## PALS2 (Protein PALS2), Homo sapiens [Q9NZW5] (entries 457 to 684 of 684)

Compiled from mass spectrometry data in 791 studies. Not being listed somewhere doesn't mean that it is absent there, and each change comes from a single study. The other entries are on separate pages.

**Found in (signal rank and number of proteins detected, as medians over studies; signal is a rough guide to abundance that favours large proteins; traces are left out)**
mobilized peripheral blood CD34+ cells	no. 4300 of 8300 (1 study)
MV4-11 cells	no. 4000 of 7400 (3 studies, 4000 to 4200)
IMR-90 cells	no. 4100 of 7500 (1 study)
iPSC-derived astrocytes (Homo sapiens with JC polyomavirus)	no. 4100 of 7600 (1 study)
T47D cells	no. 3800 of 6400 (2 studies, 3600 to 4000)
NIH:OVCAR-3 cells	no. 3400 of 4900 (1 study)
neurons	no. 3600 of 5800 (1 study)
cervical squamous cell carcinoma cells	no. 3900 of 6300 (1 study)
CD4+ CAR-T cells	no. 3500 of 5100 (1 study)
bronchial epithelial cells (Homo sapiens with Severe acute respiratory syndrome coronavirus 2)	no. 3600 of 5400 (1 study)
bronchial epithelial cells (Homo sapiens with Severe acute respiratory syndrome-related coronavirus)	no. 3600 of 5400 (1 study)
EOL-1 cells	no. 3800 of 5900 (1 study)
umbilical vein endothelial cells	no. 4000 of 6500 (1 study)
iPSC-derived midbrain dopaminergic neurons	no. 4100 of 6800 (2 studies, 3700 to 4400)
fibroblasts (Homo sapiens with human cytomegalovirus)	no. 4000 of 6600 (1 study)
double-positive cells	no. 3800 of 5800 (1 study)
bronchial epithelial cells	no. 3700 of 5500 (1 study)
ML-2 cells	no. 3800 of 5800 (1 study)
naive T cells	no. 3700 of 5400 (1 study)
SEM cells	no. 4600 of 8100 (1 study)
MM6 cells	no. 4000 of 5900 (1 study)
metastatic pancreatic ductal adenocarcinoma tumor	no. 4300 of 7000 (1 study)
liver metastasis	no. 4300 of 7000 (1 study)
SKOV3-IP1 cells	no. 4100 of 6300 (1 study)
D283 Med cells	no. 5100 of 9600 (1 study)
KM12SM cells	no. 4300 of 6700 (1 study)
HFFF-TERT fibroblasts (Homo sapiens with human cytomegalovirus)	no. 4600 of 7300 (1 study)
colorectal tumor	no. 5000 of 8000 (2 studies, 3600 to 6500)

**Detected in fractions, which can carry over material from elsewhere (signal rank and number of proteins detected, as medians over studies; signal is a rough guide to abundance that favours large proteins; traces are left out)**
LAPC-4 cells, extracellular vesicles	no. 260 of 5600 (1 study)
PANC-1 cells, extracellular vesicles	no. 190 of 2500 (1 study)
Expi293F cells, extracellular vesicles	no. 260 of 2900 (1 study)
plasma cells, cell surface	no. 290 of 3500 (1 study)
A549 cells, early endosomes (Homo sapiens with Influenza A virus)	no. 430 of 7400 (1 study)
SW480 cells, extracellular vesicles	no. 220 of 1600 (2 studies, 210 to 230)
BLaER1 cells, chromatin	no. 410 of 4800 (1 study)
Ewing sarcoma xenograft tumors, plasma membrane (Homo sapiens with Mus musculus)	no. 260 of 1800 (1 study)
angular gyrus, sarkosyl-insoluble fraction	no. 560 of 7500 (1 study)
NLF cells, plasma membrane	no. 450 of 4300 (1 study)
K562 cells, lysosomes	no. 420 of 3700 (1 study)
Kelly cells, plasma membrane	no. 430 of 3400 (1 study)
NB-EBC1 cells, plasma membrane	no. 540 of 5000 (1 study)
A549 cells, late endosomes (Homo sapiens with Influenza A virus)	no. 680 of 7200 (1 study)
cerebral cortex, synaptoneurosomes	no. 590 of 5400 (1 study)
IMR-5 cells, plasma membrane	no. 540 of 4500 (1 study)
K562 cells, mitochondria insoluble fraction	no. 420 of 2700 (1 study)
glioma cells, extracellular vesicles	no. 270 of 980 (1 study)
K562 cells, lysosomal insoluble fraction	no. 520 of 3600 (1 study)
MIA PaCa-2 cells, cell surface	no. 320 of 1300 (1 study)
K562 cells, mitochondria	no. 490 of 3100 (1 study)
Jurkat cells, extracellular vesicles	no. 610 of 4600 (1 study)
metastatic melanoma tissue, extracellular vesicles	no. 720 of 6000 (1 study)
K562 cells, extracellular vesicles	no. 400 of 1700 (2 studies, 310 to 490)
ARPE-19 cells, early endosomes	no. 500 of 2600 (1 study)
HEK293 cells, mitochondria	no. 610 of 3400 (5 studies, 480 to 710)
brain, sarkosyl-insoluble fraction	no. 620 of 2500 (1 study)
MOLM-13 cells, mitochondria	no. 570 of 2100 (1 study)
HT-29 cells, extracellular vesicles	no. 600 of 2300 (1 study)
SK-N-BE(2)-C cells, plasma membrane	no. 880 of 4900 (1 study)
SH-SY5Y cells, plasma membrane	no. 880 of 4600 (1 study)
HEK293T cells, extracellular vesicles	no. 600 of 2100 (3 studies, 160 to 620)
N/TERT keratinocytes, cell surface	no. 710 of 2800 (1 study)
SH-SY5Y cells, mitochondria	no. 740 of 3000 (1 study)
HEK293 cells, chromatin	no. 930 of 4500 (1 study)
Huh7 cells, cytoplasm	no. 1100 of 5700 (1 study)
spinal cord, synaptoneurosomes	no. 1100 of 5500 (1 study)
T128 cells, cell surface	no. 770 of 2800 (1 study)
NBL-S cells, plasma membrane	no. 1100 of 4800 (1 study)
U2OS cells, mitochondrial membranes	no. 940 of 3600 (1 study)
HEK293T cells, mitochondria	no. 850 of 2900 (1 study)
induced pluripotent stem cells, mitochondria-enriched membranes	no. 920 of 3300 (1 study)
Huh7 cells, nucleus	no. 1000 of 4200 (1 study)
HCT116 cells, membranes	no. 1000 of 3800 (1 study)
HEK293 cells, Sarkosyl-soluble fraction	no. 970 of 3300 (1 study)
glioblastoma cells, mitochondria-associated membranes	no. 1500 of 7500 (1 study)
engineered vascular tissue, ECM-enriched extract (guanidine)	no. 1600 of 7800 (1 study)
SK-N-AS cells, plasma membrane	no. 1200 of 4400 (1 study)
angular gyrus, Sarkosyl-soluble fraction	no. 1200 of 4000 (1 study)
neuroblastoma xenograft, plasma membrane	no. 1300 of 4400 (1 study)
PC-3 cells, membranes	no. 1400 of 4600 (1 study)
HEK293T cells, microsomes	no. 1600 of 6400 (1 study)
engineered vascular tissue, soluble extract	no. 2300 of 8100 (1 study)

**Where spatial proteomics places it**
plasma membrane	U2OS cells, MRC-5 cells, fibroblasts, HFFF2 cells, HEK293 cells, SGBS preadipocytes

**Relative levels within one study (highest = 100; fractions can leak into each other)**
biliary tract cancer cell lines 100, bone cancer cell lines 65, liver cancer cell lines 64, autonomic ganglia cancer cell lines 61, down to breast cancer cell lines 28
hCMEC/D3 cells plasma membrane 100, hCMEC/D3 cells crude membranes 42, HBMEC/ciB cells plasma membrane 30, HBMEC/ciB cells crude membranes 27
SK-BR-3 cells 100, HCC1569 cells 99, BT-549 cells 77, HCC1187 cells 69, down to MCF7 cells 39
HCC1419 cells 100, BT-20 cells 96, MDA-MB-157 cells 87, CAL-51 cells 77, down to MCF7 cells 35
induced pluripotent stem cells 100, embryoid bodies 66, foreskin fibroblasts 45
induced pluripotent stem cells 100, RKO cells 86, HT-29 cells 55
embryonic stem cells 100, embryoid bodies 68, foreskin fibroblasts 52
SUP-B15 cells cell surface 100, BV-173 cells cell surface 50, RS4;11 cells cell surface 40, REH cells cell surface 38, down to EBV B lymphoblastoid cells cell surface 8
SKM-1 cells 100, KG-1a cells 96, SD-1 cells 85, OCI-AML3 cells 73, down to Mono-Mac-6 cells 4
KOPN-8 cells 100, 697 cells 98, COG-LL-402h cells 70, SUP-B15 cells 66, down to Kasumi-10 cells 18
KYSE-270 cells 100, SU.86.86 cells 68, COR-L24 cells 51, TT cells 42
induced pluripotent stem cells 100, HUVEC 22, iPSC-derived endothelial cells 17
adipocytes 100, white adipose tissue 58, stromal vascular fraction 20
U2OS cells 100, HEK293T cells 97, RPE1 cells 67, HCT116 cells 51
Hep3B cells 100, HuH-1 cells 96, HuH-6 cells 69, Huh7 cells 52, down to PLC/PRF/5 cells 14
NCI-H1975 cells 100, BLM cells 69, Jurkat cells 64, SK-MEL-2 cells 60, down to MCF7 cells 21
Panc 10.05 cells 100, MIA PaCa-2 cells 76, SW1990 cells 75, AsPC-1 cells 58, down to HPAC cells 31
Hep3B cells 100, HuH-1 cells 96, Huh-6 cells 69, PH5CH-LTm cells 66, down to PLC/PRF/5 cells 14
GIN31 cells 100, GIN8 cells 29, astrocytes 17, GIN28 cells 13
GIN31 cells membranes 100, GIN8 cells membranes 66, GIN28 cells membranes 48, astrocytes membranes 40
fractions of HEK293T cells: whole 100, microsomes 96, SEC61b-positive ER membrane vesicles 47

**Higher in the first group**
22Rv1 prostate cancer cells vs benign RWPE-1 cells, both in MEM, in human 22Rv1 prostate cancer cells vs human RWPE-1 benign prostate epithelial cells: 3.1-fold (n=3)
tazemetostat vs DMSO, wild-type HIV-1 infection, in human CD4+ T cells infected in vitro with wild-type HIV-1: 1.7-fold (n=6)
60 days of differentiation vs undifferentiated stem cells, in human neocortex-derived neuroepithelial stem cell cultures: 2.5-fold (n=3)
90 days of differentiation vs undifferentiated stem cells, in human neocortex-derived neuroepithelial stem cell cultures: 2.4-fold (n=3)
120 days of differentiation vs undifferentiated stem cells, in human neocortex-derived neuroepithelial stem cell cultures: 2-fold (n=2)
STIL vs FOXJ1-negative epithelium, in laser-microdissected epithelial cells from human fallopian tube lesions and high-grade serous carcinoma: 1.6-fold (n=8)
5 µM FRB44 vs untreated, in patient-derived GNS166 glioma stem cells cultured as adherent neural stem cell cultures: 1.5-fold (n=4)
5 µM FRB56 vs untreated, in patient-derived GNS166 glioma stem cells cultured as adherent neural stem cell cultures: 1.6-fold (n=4)
gefitinib-resistant HCC827/GR vs parental HCC827, in human HCC827 lung adenocarcinoma cells: 20-fold (n=3)
MRPS27 knockout vs wild type, in human HEK293 cells: 1.8-fold (n=4)
HNF4A DNA-binding domain deletion vs wild type, at day 9, in hepatic progenitor cells (day 9 of differentiation) derived from human embryonic stem cells: 1.6-fold (n=4)
narciclasine (24 h) vs DMSO, in human HMC3 microglial cells: 1.9-fold (n=3)
Torin2 (24 h) vs DMSO, in human HMC3 microglial cells: 2-fold (n=3)
PSTK knockout vs wild type, in human HT-1080 cells: 2.1-fold (n=5)
PSTK knockout vs wild type, both treated with BSO, in human HT-1080 cells: 2-fold (n=5)
PHLDA1 silencing vs control shRNA, in human IMR-32 neuroblastoma cells stably transduced with shRNA lentivirus: 1.7-fold (n=5)
serum starvation (0.01% FBS, 1 day) vs complete medium, in proliferative early-passage human IMR90 lung fibroblasts: 1.5-fold (n=3)
iPSC 201B7 vs parental dermal fibroblasts, in human induced pluripotent stem cells 201B7 vs human dermal fibroblasts HDF1388 in culture: 1.9-fold (n=3)
50 µM forskolin (24 h) vs ethanol solvent control, in human KGN granulosa tumor cells: 1.9-fold (n=3)
hepatocellular carcinoma tumor vs adjacent non-tumor tissue, in liver tissue from patients with hepatocellular carcinoma: 2.6-fold (n=124)
HOTAIRM1 shRNA knockdown vs non-target shRNA, in human LN-229 glioblastoma cells stably expressing shRNA: 2-fold (n=4)
LNCaP prostate cancer cells vs benign RWPE-1 cells, both in MEM, in human LNCaP prostate cancer cells vs human RWPE-1 benign prostate epithelial cells: 4.7-fold (n=3)
long-term estrogen-deprived (LTED) vs parental, both serum-starved and unstimulated, in human MCF7 breast cancer cells: 3.1-fold (n=3)
long-term estrogen-deprived (LTED) cells in their own estrogen-free medium vs parental cells in normal medium, in human MCF7 breast cancer cells: 2.9-fold (n=3)
long-term estrogen deprivation vs parental regular medium, in human MCF7 breast cancer cells: 3.1-fold (n=3)
CPYPP (10 µM, 24 h) vs untreated, in human MDA-MB-435 cells: 1.5-fold (n=2)
PC3 prostate cancer cells vs benign RWPE-1 cells, both in MEM, in human PC3 prostate cancer cells vs human RWPE-1 benign prostate epithelial cells: 2.4-fold (n=3)
STAU1 knockdown vs control, in human RD embryonal rhabdomyosarcoma cells: 1.5-fold (n=3)
day 18 vs day 0 of neuronal induction, 2D culture, in human ReNcell neural stem cells differentiated into neurons: 1.4-fold (n=2)
day 18 vs day 0 of neuronal induction, 3D culture, in human ReNcell neural stem cells differentiated into neurons: 1.5-fold (n=2)
MZ1-resistant vs parental, in human SUM159 breast cancer cells: 1.5-fold (n=4)
chronic vs acute stimulation at day 8, in in vitro stimulated primary human T cells: 2.2-fold (n=3)
prostratin vs untreated, in human U937 promonocytic cells: 1.5-fold (n=3)

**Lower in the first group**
doxycycline-induced EWSR1-FLI1 knockdown vs untreated, in human A673 Ewing sarcoma cells with doxycycline-inducible EWSR1-FLI1 shRNA: 1.7-fold (n=3)
triciribine (6 h) vs DMSO (6 h), in human ALL-SIL T-cell acute lymphoblastic leukemia cells: 1.7-fold (n=4)
c9+FTLD-TDP vs healthy control, in brain tissue from human donors: 2.5-fold (n=10)
triple-negative breast tumor vs matched adjacent non-tumor tissue, in surgically resected breast tissue from patients with triple-negative breast cancer: 3.3-fold (n=9)
day 25 vs day 0 of differentiation, in human cerebral organoids derived from stem cells: 1.7-fold (n=4)
day 43 vs day 0 of differentiation, in human cerebral organoids derived from stem cells: 1.7-fold (n=4)
day 70 vs day 0 of differentiation, in human cerebral organoids derived from stem cells: 1.8-fold (n=4)
day 120 vs day 0 of differentiation, in human cerebral organoids derived from stem cells: 1.6-fold (n=4)
cortical organoids (IDMA medium) vs undifferentiated iPSCs, in 10-week cortical organoids differentiated from human induced pluripotent stem cells vs human induced pluripotent stem cells (UCLiOO017-A-1 line): 1.5-fold (n=3)
embryoid bodies vs iPSCs, in embryoid bodies differentiated from human hi12 iPSCs vs human hi12 induced pluripotent stem cells: 1.6-fold (n=3)
embryoid body differentiation vs undifferentiated stem cells, in embryoid bodies differentiated from human H9 embryonic stem cells vs human H9 embryonic stem cells: 1.5-fold (n=3)
embryoid body differentiation vs undifferentiated stem cells, in embryoid bodies differentiated from human HS980 embryonic stem cells vs human HS980 embryonic stem cells: 1.4-fold (n=3)
cerebral amyloid angiopathy vs non-demented controls (Braak 0-3), in frontal cortex tissue homogenates from human donors: 1.5-fold (n=5)
YRDC knockdown vs control knockdown, both in high threonine medium, in human GSC456 glioblastoma stem cells: 1.4-fold (n=4)
TSPAN3 overexpression vs CD63 overexpression, in extracellular vesicles from human HEK-293T cells: 1.5-fold (n=3)
day 20 of HC3X differentiation vs day 0 undifferentiated, in human induced pluripotent stem cells undergoing hepatogenic differentiation: 1.7-fold (n=4)
MERS-CoV infection (24 h) vs mock, in human Huh7 hepatoma cells: 1.4-fold (n=3)
day 7 vs day 0 of differentiation, in human imBMEP-A immortalized bone marrow erythroid progenitor cells: 4.5-fold (n=8)
induced hepatocytes vs iPSCs, both control, in induced hepatocytes differentiated from human iPSCs in culture vs human induced pluripotent stem cells: 1.5-fold (n=5)
Ngn2-induced neurons (18 days) vs hiPSCs, in human hiPSC-derived Ngn2-induced neurons vs human hiPSCs: 4.3-fold (n=2)
day 40 neurons vs undifferentiated iPSCs, in human iPSC-derived NGN2-induced glial-free excitatory neurons (igNeurons) differentiated from iPSCs: 6.9-fold (n=3)
day 7 of neuronal induction vs undifferentiated iPSCs, in human iPSC-derived cells carrying doxycycline-inducible NGN2, cultured feeder-free: 2.5-fold (n=3)
day 14 of neuronal induction vs undifferentiated iPSCs, in human iPSC-derived cells carrying doxycycline-inducible NGN2, cultured feeder-free: 2.4-fold (n=3)
day 60 vs day 5 of maturation, wild type, in human iPSC-derived cardiomyocytes: 2.2-fold (n=3)
day 60 vs day 5 of maturation, cTnC D65A mutant, in human iPSC-derived cardiomyocytes: 2-fold (n=3)
iPSC-derived endothelial cells (day 21) vs undifferentiated iPSCs, in human iPSC-derived endothelial cells vs human induced pluripotent stem cells: 4.8-fold (n=3)
day 17 of differentiation vs day 0, in human induced pluripotent stem cells differentiated into keratinocytes in culture: 6.6-fold (n=5)
day 7 of neuronal differentiation vs undifferentiated iPSCs, in human KOLF2.1J iPSCs differentiated into neurons in culture: 3.6-fold (n=5)
day 10 of neuronal differentiation vs undifferentiated iPSCs, in human KOLF2.1J iPSCs differentiated into neurons in culture: 5.9-fold (n=5)
day 14 of neuronal differentiation vs undifferentiated iPSCs, in human KOLF2.1J iPSCs differentiated into neurons in culture: 6.3-fold (n=5)
day 21 of neuronal differentiation vs undifferentiated iPSCs, in human KOLF2.1J iPSCs differentiated into neurons in culture: 5.6-fold (n=5)
day 28 of neuronal differentiation vs undifferentiated iPSCs, in human KOLF2.1J iPSCs differentiated into neurons in culture: 5.3-fold (n=5)
day 4 of differentiation vs day 0 iPSCs, in human Ff-I01 iPSCs differentiated into hepatocyte-like cells in 2D culture: 2.4-fold (n=2)
day 7 of differentiation vs day 0 iPSCs, in human Ff-I01 iPSCs differentiated into hepatocyte-like cells in 2D culture: 3-fold (n=3)
day 9 of differentiation vs day 0 iPSCs, in human Ff-I01 iPSCs differentiated into hepatocyte-like cells in 2D culture: 2.9-fold (n=3)
day 11 of differentiation vs day 0 iPSCs, in human Ff-I01 iPSCs differentiated into hepatocyte-like cells in 2D culture: 2.1-fold (n=3); this study has 2 more such comparisons
ATP6V1E1 knockdown vs non-targeting control, in lysosomes isolated by Lyso-IP from human K562 CRISPRi cells (total lysosomal extract): 3.4-fold (n=3)
10 nM R1881 vs ethanol vehicle, in human LNCaP cells grown in charcoal-stripped serum medium: 1.8-fold (n=3)
day 15 of differentiation vs day 0, wild type, in human LUHMES cells differentiated towards neurons in culture: 2.3-fold (n=3)
tamoxifen-resistant (TAMR) vs parental, both serum-starved and unstimulated, in human MCF7 breast cancer cells: 2.4-fold (n=3)
tamoxifen-resistant (TAMR) cells with 4-hydroxytamoxifen vs parental cells in normal medium, in human MCF7 breast cancer cells: 2.1-fold (n=3)
100 nM crenolanib vs DMSO control, in extracellular vesicles secreted by human MOLM-14 acute myeloid leukemia cells: 1.3-fold (n=3)
IGF1 supplementation vs none, day 8 of differentiation, in primary human myotubes differentiated in culture from skeletal muscle myoblasts in serum-free medium: 1.8-fold (n=4)
IGF1 supplementation vs none, day 9 of differentiation, in primary human myotubes differentiated in culture from skeletal muscle myoblasts in serum-free medium: 1.7-fold (n=4)
IGF1 supplementation vs none, day 10 of differentiation, in primary human myotubes differentiated in culture from skeletal muscle myoblasts in serum-free medium: 1.7-fold (n=4)
day 21 neural stem cells vs day 0 iPSCs, in 3D neural stem cell spheroids derived from human SBAD2 iPSCs by neural induction vs human SBAD2 induced pluripotent stem cells: 1.5-fold (n=5)
doxycycline-induced EWSR1-FLI1 knockdown vs untreated, in human POE Ewing sarcoma cells with doxycycline-inducible EWSR1-FLI1 shRNA: 1.6-fold (n=3)
doxycycline-induced EWSR1-FLI1 knockdown vs untreated, in human RD-ES Ewing sarcoma cells with doxycycline-inducible EWSR1-FLI1 shRNA: 2.5-fold (n=3)
palbociclib alone (enlarged) vs palbociclib plus Torin1 for 6 days, in human RPE1 cells arrested in G1 with palbociclib: 1.5-fold (n=3)
enlarged cells vs contact-inhibited cells, both in palbociclib for 6 days, in human RPE1 cells arrested in G1 with palbociclib: 1.3-fold (n=3)
retinoic acid (7 days) vs vehicle, in human SH-SY5Y neuroblastoma cells: quantified only in vehicle 7 d (n=3)
differentiated vs undifferentiated, wild type, in human SH-SY5Y neuroblastoma cells: 3.6-fold (n=3)
retinoic acid then retinoic acid plus TPA in 10% FBS for 6 days vs undifferentiated, in human SH-SY5Y neuroblastoma cells: 2.6-fold (n=3)
retinoic acid in 3% FBS for 6 days vs undifferentiated, in human SH-SY5Y neuroblastoma cells: 1.6-fold (n=3)
retinoic acid then retinoic acid plus TPA in 3% FBS for 6 days vs undifferentiated, in human SH-SY5Y neuroblastoma cells: 2.7-fold (n=3)
PMA-differentiated M0 macrophages vs undifferentiated THP-1 monocytes, in PMA-differentiated human THP-1 macrophages vs human THP-1 cells: 2.1-fold (n=3)
prostratin vs untreated, in human U1 promonocytic cells latently infected with HIV-1: 1.4-fold (n=3)

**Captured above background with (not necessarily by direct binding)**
wild-type KRAS PhastID pull-down vs no-bait control, in PhastID proximity-labeling streptavidin pull-downs from human A549 cells: 38-fold (n=3)
KRAS G12C PhastID pull-down vs no-bait control, in PhastID proximity-labeling streptavidin pull-downs from human A549 cells: 22-fold (n=3)
KRAS G12D PhastID pull-down vs no-bait control, in PhastID proximity-labeling streptavidin pull-downs from human A549 cells: 13-fold (n=3)
Kir2.1 wild-type BioID vs transmembrane control BioID, in BirA*-FLAG bait BioID streptavidin pull-downs from human Flp-In T-REx 293 cells: quantified only in Kir2.1 WT (n=3)
LYN-miniTurbo pull-down vs GFP-miniTurbo, both DMSO, in streptavidin pull-downs of miniTurbo proximity labelling in human Flp-In T-REx 293 cells: 5.5-fold (n=3)
Ap3A photoaffinity probe vs control compound con-1, in streptavidin pull-downs from human HEK293T cell lysate: quantified only in Ap3A probe (n=3)
HA-NS1 (F103/M106, G184) pull-down vs untransfected control, in anti-HA pull-downs from human HEK293T cells: quantified only in NS1 FM/G (n=4)
EPHA2-BirA*-FLAG BioID vs YFP-BirA*-FLAG control, in streptavidin pull-downs from human HEK293 T-REx cells expressing BirA*-FLAG fusions, induced with tetracycline and treated with biotin: quantified only in EPHA2 BioID (n=3)
GFP-VPS4a pull-down vs GFP control pull-down, in anti-GFP pull-downs from human U2OS cells: 5.3-fold (n=3)

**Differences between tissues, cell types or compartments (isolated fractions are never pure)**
primary adipocytes vs stromal vascular fraction, in Homo sapiens: 4.1-fold higher (n=7)
membrane/organelle fraction vs cytosol, resting cells, in Homo sapiens CD4+ T cells: 2-fold higher (n=3)
nucleus vs cytoplasm in mock-infected cells, in Homo sapiens cultured cells: 5.1-fold higher (n=4)
fibroblasts vs iPSCs, in Homo sapiens: 2.2-fold lower (n=3)
foreskin fibroblasts vs H9 embryonic stem cells, in Homo sapiens: 1.9-fold lower (n=3)
foreskin fibroblasts vs HS980 embryonic stem cells, in Homo sapiens: 1.7-fold lower (n=3)
HBMEC/ciB vs hCMEC/D3 plasma membrane, in Homo sapiens plasma membrane: 3.2-fold lower (n=3)
plasma membrane vs crude membrane in hCMEC/D3 cells, in Homo sapiens hCMEC/D3 cells: 2.1-fold higher (n=3)
nuclear fraction vs cytoplasmic fraction, in Homo sapiens HEK293F cells: 2.7-fold higher (n=4)
HepG2 cells vs PH5CH hepatocytes, in Homo sapiens: 1.8-fold lower (n=3)
HT-29 cells vs iPSCs, in Homo sapiens: 1.8-fold lower (n=3)
Huh-7 Lunet hepatoma cells vs HEK293 cells, in Homo sapiens: 2-fold higher (n=4)
HUVECs vs iPSCs, in Homo sapiens: 4.6-fold lower (n=3)
30,000 g pellet vs 10,000 g pellet, in extracellular vesicles from conditioned medium of human Jurkat cells: 1.7-fold higher (n=3)
100,000 g pellet vs 10,000 g pellet, in extracellular vesicles from conditioned medium of human Jurkat cells: 2.3-fold higher (n=3)
islets vs exocrine tissue, non-pregnant, in Homo sapiens: 3-fold higher (n=6)
RS4;11 B-ALL cells vs EBV B lymphoblastoid cells, in Homo sapiens cell surface: 4.5-fold higher (n=3)
small extracellular vesicles vs cell lysate, in human SW620 colorectal cancer cells: 7.3-fold higher (n=3)
large extracellular vesicles vs cell lysate, in human SW620 colorectal cancer cells: 9.4-fold higher (n=3)
small membrane-bound remnants vs cell lysate, in human SW620 colorectal cancer cells: 6-fold higher (n=3)
fibroblast-like synoviocytes vs mesenchymal stromal cells, in Homo sapiens: 1.6-fold higher (n=5)
whole adipose tissue vs stromal vascular fraction, in Homo sapiens: 2.7-fold higher (n=7)
white matter vs cortex in control brain, in laser-microdissected formalin-fixed post-mortem human brain tissue: 6.5-fold lower (n=3)

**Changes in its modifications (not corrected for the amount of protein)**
S106 phosphorylation (Q9NZW5): 10% serum (10 min) vs untreated, in human cardiac myocytes (HCM) in culture: 1.5-fold lower (n=4)
S106 phosphorylation (Q9NZW5): glucagon vs vehicle, in human hepatocellular carcinoma cells, phosphopeptide-enriched: 22-fold lower (n=4)
T212 phosphorylation (Q9NZW5): DYRK1B-SFB overexpression (doxycycline, 36 h) vs DYRK1B control line, in human RPE1 epithelial cells: 6-fold higher (n=2)